Title: orf19.6916 (Protein ATP11, mitochondrial), Candida albicans [A0A1D8PQT7]

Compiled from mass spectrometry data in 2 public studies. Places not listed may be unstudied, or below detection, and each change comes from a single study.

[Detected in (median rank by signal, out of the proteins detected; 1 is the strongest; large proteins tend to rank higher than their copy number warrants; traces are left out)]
  cultured cells	rank 2100 of 3300 (1 study)
  bone marrow-derived macrophages (Mus musculus with Candida albicans)	rank 4800 of 9300 (1 study)

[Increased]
  Candida albicans SC5314 cells | Spider medium vs YNB minimal medium | 2.1× (n=4)